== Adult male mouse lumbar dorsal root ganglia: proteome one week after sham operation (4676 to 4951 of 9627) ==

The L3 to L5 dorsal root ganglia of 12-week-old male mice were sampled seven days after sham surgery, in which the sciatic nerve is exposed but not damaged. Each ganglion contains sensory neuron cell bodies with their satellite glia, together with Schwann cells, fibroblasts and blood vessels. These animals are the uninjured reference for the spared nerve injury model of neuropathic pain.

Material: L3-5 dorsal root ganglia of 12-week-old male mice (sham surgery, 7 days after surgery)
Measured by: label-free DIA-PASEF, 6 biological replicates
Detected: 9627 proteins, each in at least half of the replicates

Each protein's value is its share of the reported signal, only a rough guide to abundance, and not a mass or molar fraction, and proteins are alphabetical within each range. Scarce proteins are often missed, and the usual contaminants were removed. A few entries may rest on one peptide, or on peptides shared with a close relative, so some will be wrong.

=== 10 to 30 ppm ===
gene	protein id	name
Abca1	P41233	Phospholipid-transporting ATPase ABCA1
Abcd1	P48410	ATP-binding cassette sub-family D member 1
Abcg1	Q64343	ATP-binding cassette sub-family G member 1
Ablim2	Q8BL65	Actin-binding LIM protein 2
Abtb2	Q7TQI7	Ankyrin repeat and BTB/POZ domain-containing protein 2
Acap2	Q6ZQK5	Arf-GAP with coiled-coil, ANK repeat and PH domain-containing protein 2
Ace	P09470	Angiotensin-converting enzyme
Acot8	P58137	Acyl-coenzyme A thioesterase 8
Acy3	Q91XE4	N-acyl-aromatic-L-amino acid amidohydrolase (carboxylate-forming)
Adgrg1	Q8K209	Adhesion G-protein coupled receptor G1
Aif1	O70200	Allograft inflammatory factor 1
Alg10b	Q3UGP8	Dol-P-Glc:Glc(2)Man(9)GlcNAc(2)-PP-Dol alpha-1,2-glucosyltransferase
Anapc4	Q91W96	Anaphase-promoting complex subunit 4
Ankh	Q9JHZ2	Mineralization regulator ANKH
Ankrd40	Q5SUE8	Ankyrin repeat domain-containing protein 40
Aox3/Aox4/Xdh	G3X982	Aldehyde oxidase 3
Arhgap25	Q8BYW1	Rho GTPase-activating protein 25
Arhgap28	Q8BN58	Rho GTPase-activating protein 28
Arhgap44	Q5SSM3	Rho GTPase-activating protein 44
Arl2bp	Q9D385	ADP-ribosylation factor-like protein 2-binding protein
Arl5a	Q80ZU0	ADP-ribosylation factor-like protein 5A
Arl6	O88848	ADP-ribosylation factor-like protein 6
Armcx2	Q6A058	Armadillo repeat-containing X-linked protein 2
Arrb2	Q91YI4	Beta-arrestin-2
Art4	Q9CRA0	Ecto-ADP-ribosyltransferase 4
Baiap2l1	Q9DBJ3	BAR/IMD domain-containing adapter protein 2-like 1
Bckdhb	Q6P3A8	2-oxoisovalerate dehydrogenase subunit beta, mitochondrial
Bsdc1	Q80Y55	BSD domain-containing protein 1
Btd	Q8CIF4	Biotinidase
C1qa	P98086	Complement C1q subcomponent subunit A
C2cd6	A0A5F8MPU3	Cation channel sperm-associated targeting subunit tau
Cacna1c	Q01815	Voltage-dependent L-type calcium channel subunit alpha-1C
Cadm2	Q8BLQ9	Cell adhesion molecule 2
Camsap3	Q80VC9	Calmodulin-regulated spectrin-associated protein 3
Cap2	Q9CYT6	Adenylyl cyclase-associated protein 2
Ccs	Q9WU84	Copper chaperone for superoxide dismutase
Ccz1	Q8C1Y8	Vacuolar fusion protein CCZ1 homolog
Cd163	Q2VLH6	Scavenger receptor cysteine-rich type 1 protein M130
Cd68	P31996	Macrosialin
Cetn1/Cetn2	P41209	Centrin-1
Cfap418	Q3UJP5	Cilia- and flagella-associated protein 418
Cgref1	Q8R1U2	Cell growth regulator with EF hand domain protein 1
Chp2	Q9D869	Calcineurin B homologous protein 2
Chst14	Q80V53	Carbohydrate sulfotransferase 14
Clcn2	Q9R0A1	Chloride channel protein 2
Clcn7	O70496	H(+)/Cl(-) exchange transporter 7
Cldn5	O54942	Claudin-5
Clic5	Q8BXK9	Chloride intracellular channel protein 5
Clip3	B9EHT4	CAP-Gly domain-containing linker protein 3
Clptm1l	Q8BXA5	Lipid scramblase CLPTM1L
Cnot3	Q8K0V4	CCR4-NOT transcription complex subunit 3
Coa7	Q921H9	Cytochrome c oxidase assembly factor 7
Coq8b	Q566J8	Atypical kinase COQ8B, mitochondrial
Coro6	Q920M5	Coronin-6
Cpn1	Q9JJN5	Carboxypeptidase N catalytic chain
Cpn2	Q9DBB9	Carboxypeptidase N subunit 2
Creb1	Q01147	Cyclic AMP-responsive element-binding protein 1
Crtc3	Q91X84	CREB-regulated transcription coactivator 3
Ctdnep1	Q3TP92	CTD nuclear envelope phosphatase 1
Cul9	Q80TT8	Cullin-9
Dapk1	Q80YE7	Death-associated protein kinase 1
Dcaf13	Q6PAC3	DDB1- and CUL4-associated factor 13
Ddx3y	Q62095	ATP-dependent RNA helicase DDX3Y
Ddx50	Q99MJ9	ATP-dependent RNA helicase DDX50
Dmwd	Q08274	Dystrophia myotonica WD repeat-containing protein
Dnah12	Q3V0Q1	Dynein axonemal heavy chain 12
Dnajb6	O54946	DnaJ homolog subfamily B member 6
Dnajc18	Q9CZJ9	DnaJ homolog subfamily C member 18
Dock3	Q8CIQ7	Dedicator of cytokinesis protein 3
Dok4	Q99KE3	Docking protein 4
Dpcd	Q8BPA8	Protein DPCD
Dpf2	Q61103	Zinc finger protein ubi-d4
Ebpl	Q9D0P0	Emopamil-binding protein-like
Ece1	Q4PZA2	Endothelin-converting enzyme 1
Elovl4	Q9EQC4	Very long chain fatty acid elongase 4
Endog	O08600	Endonuclease G, mitochondrial
Enpp5	Q9EQG7	Ectonucleotide pyrophosphatase/phosphodiesterase family member 5
Entpd3	Q8BFW6	Ectonucleoside triphosphate diphosphohydrolase 3
Fars2	Q99M01	Phenylalanine--tRNA ligase, mitochondrial
Fbln2	P37889	Fibulin-2
Fbxo6	Q9QZN4	F-box only protein 6
Fer	P70451	Tyrosine-protein kinase Fer
Fgfr1op2	Q9CRA9	FGFR1 oncogene partner 2 homolog
Fip1l1	Q9D824	Pre-mRNA 3'-end-processing factor FIP1
Gabpa	Q00422	GA-binding protein alpha chain
Gbp6	A0A0G2JDV3	Guanylate-binding protein 6
Gfer	P56213	FAD-linked sulfhydryl oxidase ALR
Gga3	Q8BMI3	ADP-ribosylation factor-binding protein GGA3
Gtf3c5	Q8R2T8	General transcription factor 3C polypeptide 5
Hacl1	Q9QXE0	2-hydroxyacyl-CoA lyase 1
Hax1	O35387	HCLS1-associated protein X-1
Hcls1	P49710	Hematopoietic lineage cell-specific protein
Hcn1	O88704	Potassium/sodium hyperpolarization-activated cyclic nucleotide-gated channel 1
Hdhd5	Q91WM2	Haloacid dehalogenase-like hydrolase domain-containing 5
Heatr5b	Q8C547	HEAT repeat-containing protein 5B
Hebp1	Q9R257	Heme-binding protein 1
Herc4	Q6PAV2	Probable E3 ubiquitin-protein ligase HERC4
Hfm1	D3Z4R1	Probable ATP-dependent DNA helicase HFM1
Hgsnat	Q3UDW8	Heparan-alpha-glucosaminide N-acetyltransferase
Hif1an	Q8BLR9	Hypoxia-inducible factor 1-alpha inhibitor
Hikeshi	Q9DD02	Protein Hikeshi
Hmbs	P22907	Porphobilinogen deaminase
Hscb	Q8K3A0	Iron-sulfur cluster co-chaperone protein HscB
Hspa13	Q8BM72	Heat shock 70 kDa protein 13
Ift140	E9PY46	Intraflagellar transport protein 140 homolog
Ints3	Q7TPD0	Integrator complex subunit 3
Ints7	Q7TQK1	Integrator complex subunit 7
Ipo11	Q8K2V6	Importin-11
Irf2bpl	Q8K3X4	Probable E3 ubiquitin-protein ligase IRF2BPL
Katna1/Katnal1	Q9WV86	Katanin p60 ATPase-containing subunit A1
Klhl9	Q6ZPT1	Kelch-like protein 9
Lama1	P19137	Laminin subunit alpha-1
Ldb2	O55203	LIM domain-binding protein 2
Lgalsl	Q8VED9	Galectin-related protein
Lgi2	Q8K4Z0	Leucine-rich repeat LGI family member 2
Lyn	P25911	Tyrosine-protein kinase Lyn
Maea	Q4VC33	E3 ubiquitin-protein transferase MAEA
Man2b2	O54782	Epididymis-specific alpha-mannosidase
Map2k3/Map2k6	O09110	Dual specificity mitogen-activated protein kinase kinase 3
Map2k7	Q8CE90	Dual specificity mitogen-activated protein kinase kinase 7
Mapk11	Q9WUI1	Mitogen-activated protein kinase 11
Mcub	Q810S1	Calcium uniporter regulatory subunit MCUb, mitochondrial
Med20	Q9R0X0	Mediator of RNA polymerase II transcription subunit 20
Med24	Q99K74	Mediator of RNA polymerase II transcription subunit 24
Mepce	Q8K3A9	7SK snRNA methylphosphate capping enzyme
Mgat2	Q921V5	Alpha-1,6-mannosyl-glycoprotein 2-beta-N-acetylglucosaminyltransferase
Mib1	Q80SY4	E3 ubiquitin-protein ligase MIB1
Mical3	Q8CJ19	[F-actin]-monooxygenase MICAL3
Micall2	Q3TN34	MICAL-like protein 2
Mindy2	Q6PDI6	Ubiquitin carboxyl-terminal hydrolase MINDY-2
Mipep	A6H611	Mitochondrial intermediate peptidase
Mkln1	O89050	Muskelin
Mllt11	P97783	Protein AF1q
Mre11	Q61216	Double-strand break repair protein MRE11
Mrpl13	Q9D1P0	Large ribosomal subunit protein uL13m
Mrpl14	Q9D1I6	Large ribosomal subunit protein uL14m
Mrpl27	Q99N92	Large ribosomal subunit protein bL27m
Mrps28	Q9CY16	Small ribosomal subunit protein bS1m
Mrps33	Q9D2R8	Small ribosomal subunit protein mS33
Mrto4	Q9D0I8	mRNA turnover protein 4 homolog
mt-Co3	P00416	Cytochrome c oxidase subunit 3
Mterf2	Q8BKY8	Transcription termination factor 2, mitochondrial
Mtif2	Q91YJ5	Translation initiation factor IF-2, mitochondrial
Mtr	A6H5Y3	Methionine synthase
Naa30	Q8CES0	N-alpha-acetyltransferase 30
Naprt	Q8CC86	Nicotinate phosphoribosyltransferase
Ncbp2	Q9CQ49	Nuclear cap-binding protein subunit 2
Ndfip2	Q91ZP6	NEDD4 family-interacting protein 2
Nelfb	Q8C4Y3	Negative elongation factor B
Nfatc1	O88942	Nuclear factor of activated T-cells, cytoplasmic 1
Nkiras1	Q8CEC5	NF-kappa-B inhibitor-interacting Ras-like protein 1
Npl	Q9DCJ9	N-acetylneuraminate lyase
Nr2f2	P43135	COUP transcription factor 2
Ntrk1	Q3UFB7	High affinity nerve growth factor receptor
Nudcd3	Q8R1N4	NudC domain-containing protein 3
Nudt14	Q9D142	Uridine diphosphate glucose pyrophosphatase NUDT14
Nup210	Q9QY81	Nuclear pore membrane glycoprotein 210
Nup62	Q63850	Nuclear pore glycoprotein p62
Nvl	Q9DBY8	Nuclear valosin-containing protein-like
Nxn	P97346	Nucleoredoxin
Ociad2	Q9D8W7	OCIA domain-containing protein 2
Ophn1	Q99J31	Oligophrenin-1
Osbpl2	Q8BX94	Oxysterol-binding protein-related protein 2
Osgep	Q8BWU5	tRNA N6-adenosine threonylcarbamoyltransferase
Otud4	B2RRE7	OTU domain-containing protein 4
Papola	Q61183	Poly(A) polymerase alpha
Paqr6	Q6TCG5	Membrane progestin receptor delta
Pbdc1	Q9D0B6	Protein PBDC1
Pdlim1	O70400	PDZ and LIM domain protein 1
Pfkfb1/Pfkfb2/Pfkfb4	P70266	6-phosphofructo-2-kinase/fructose-2,6-bisphosphatase 1
Pggt1b	Q8BUY9	Geranylgeranyl transferase type-1 subunit beta
Phkb	Q7TSH2	Phosphorylase b kinase regulatory subunit beta
Pja1	O55176	E3 ubiquitin-protein ligase Praja-1
Plcxd3	Q8BLJ3	PI-PLC X domain-containing protein 3
Plpp1	Q61469	Phospholipid phosphatase 1
Pml	Q60953	Protein PML
Polb	Q8K409	DNA polymerase beta
Polr2e	Q80UW8	DNA-directed RNA polymerases I, II, and III subunit RPABC1
Pon3	Q62087	Serum paraoxonase/lactonase 3
Ppp1r13l	Q5I1X5	RelA-associated inhibitor
Ppp1r1a	Q9ERT9	Protein phosphatase 1 regulatory subunit 1A
Ppp2r1b	Q7TNP2	Serine/threonine-protein phosphatase 2A 65 kDa regulatory subunit A beta isoform
Ppp4r2	Q0VGB7	Serine/threonine-protein phosphatase 4 regulatory subunit 2
Ppp6r3	Q922D4	Serine/threonine-protein phosphatase 6 regulatory subunit 3
Prickle2	Q80Y24	Prickle-like protein 2
Prkcq	Q02111	Protein kinase C theta type
Prkd1	Q62101	Serine/threonine-protein kinase D1
Prss56	F2YMG0	Serine protease 56
Ptdss2	Q9Z1X2	Phosphatidylserine synthase 2
Pttg1ip	Q8R143	Pituitary tumor-transforming gene 1 protein-interacting protein
Pum3	Q8BKS9	Pumilio homolog 3
Qsox2	Q3TMX7	Sulfhydryl oxidase 2
Rab9b	Q8BHH2	Ras-related protein Rab-9B
Rabgap1l	A6H6A9	Rab GTPase-activating protein 1-like
Rad50	P70388	DNA repair protein RAD50
Rbm28	Q8CGC6	RNA-binding protein 28
Retreg2	Q6NS82	Reticulophagy regulator 2
Rftn2	Q8CHX7	Raftlin-2
Riok3	Q9DBU3	Serine/threonine-protein kinase RIO3
Ripor1	Q68FE6	Rho family-interacting cell polarization regulator 1
Rit2	P70425	GTP-binding protein Rit2
Rnf141	Q99MB7	RING finger protein 141
Rpap1	Q80TE0	RNA polymerase II-associated protein 1
Rpap3	Q9D706	RNA polymerase II-associated protein 3
Rpp30	O88796	Ribonuclease P protein subunit p30
Rprd2	Q6NXI6	Regulation of nuclear pre-mRNA domain-containing protein 2
Rps6ka4	Q9Z2B9	Ribosomal protein S6 kinase alpha-4
Rps6kb1	Q8BSK8	Ribosomal protein S6 kinase beta-1
S1pr3	Q9Z0U9	Sphingosine 1-phosphate receptor 3
Safb2	Q80YR5	Scaffold attachment factor B2
Sart1	Q9Z315	U4/U6.U5 tri-snRNP-associated protein 1
Scaf4/Scaf8	Q7TSH6	SR-related and CTD-associated factor 4
Scoc	Q78YZ6	Short coiled-coil protein
Scrn2	Q8VCA8	Secernin-2
Selenop	P70274	Selenoprotein P
Sema7a	Q9QUR8	Semaphorin-7A
Sh3tc2	Q80VA5	SH3 domain and tetratricopeptide repeat-containing protein 2
Shroom4	Q1W617	Protein Shroom4
Sil1	Q9EPK6	Nucleotide exchange factor SIL1
Sirt5	Q8K2C6	NAD-dependent protein deacylase sirtuin-5, mitochondrial
Slc25a30	Q9CR58	Kidney mitochondrial carrier protein 1
Slc25a35	Q5SWT3	Solute carrier family 25 member 35
Slc35e1	Q8CD26	Solute carrier family 35 member E1
Slc47a1	Q8K0H1	Multidrug and toxin extrusion protein 1
Slc6a13	P31649	Sodium- and chloride-dependent GABA transporter 2
Slc7a1	Q09143	High affinity cationic amino acid transporter 1
Slirp	Q9D8T7	SRA stem-loop-interacting RNA-binding protein, mitochondrial
Smarcd2	Q99JR8	SWI/SNF-related matrix-associated actin-dependent regulator of chromatin subfamily D member 2
Smcr8	Q3UMB5	Guanine nucleotide exchange protein SMCR8
Smim12	Q78RX3	Small integral membrane protein 12
Smpdl3a	P70158	Cyclic GMP-AMP phosphodiesterase SMPDL3A
Smyd2	Q8R5A0	N-lysine methyltransferase SMYD2
Sox10	Q04888	Transcription factor SOX-10
Sparcl1	P70663	SPARC-like protein 1
Spats2l	Q91WJ7	SPATS2-like protein
Spg21	Q9CQC8	Maspardin
Stab1	Q8R4Y4	Stabilin-1
Stag2	O35638	Cohesin subunit SA-2
Stambpl1	Q76N33	AMSH-like protease
Strn4	P58404	Striatin-4
Stxbp2	Q64324	Syntaxin-binding protein 2
Szt2	A2A9C3	KICSTOR complex protein SZT2
Tac1	P41539	Protachykinin-1
Tbc1d23	Q8K0F1	TBC1 domain family member 23
Tead1/Tead3	P30051	Transcriptional enhancer factor TEF-1
Thg1l	Q9CY52	Probable tRNA(His) guanylyltransferase
Tle1/Tle2/Tle3/…	Q62440	Transducin-like enhancer protein 1
Tle5	P63002	TLE family member 5
Tm9sf1	Q9DBU0	Transmembrane 9 superfamily member 1
Tmed1	Q3V009	Transmembrane emp24 domain-containing protein 1
Tmem161a	Q8VCA6	Transmembrane protein 161A
Tmem50b	Q9D1X9	Transmembrane protein 50B
Tmem63a	Q91YT8	Mechanosensitive cation channel TMEM63A
Tmem87b	Q8BKU8	Transmembrane protein 87B
Tmem9b	Q9JJR8	Transmembrane protein 9B
Tmub1	Q9JMG3	Transmembrane and ubiquitin-like domain-containing protein 1
Tor1b	Q9ER41	Torsin-1B
Tpcn1	Q9EQJ0	Two pore calcium channel protein 1
Trim33	Q99PP7	E3 ubiquitin-protein ligase TRIM33
Ttc19	Q8CC21	Tetratricopeptide repeat protein 19, mitochondrial
Ttc39b	Q8BYY4	Tetratricopeptide repeat protein 39B
Tubgcp3	P58854	Gamma-tubulin complex component 3
Txnl4a	P83877	Thioredoxin-like protein 4A
Ube2b	P63147	Ubiquitin-conjugating enzyme E2 B
Ube2g1	P62254	Ubiquitin-conjugating enzyme E2 G1
Ubr2	Q6WKZ8	E3 ubiquitin-protein ligase UBR2
Ubxn7	Q6P5G6	UBX domain-containing protein 7
Use1	Q9CQ56	Vesicle transport protein USE1
Vps8	Q0P5W1	Vacuolar protein sorting-associated protein 8 homolog
Wdr19	Q3UGF1	WD repeat-containing protein 19
Wdr33	Q8K4P0	pre-mRNA 3' end processing protein WDR33
Wnt10a	P70701	Protein Wnt-10a
Xpot	Q9CRT8	Exportin-T
Zdhhc3	Q8R173	Palmitoyltransferase ZDHHC3
Zdhhc6	Q9CPV7	Palmitoyltransferase ZDHHC6
Zswim8	Q3UHH1	Zinc finger SWIM domain-containing protein 8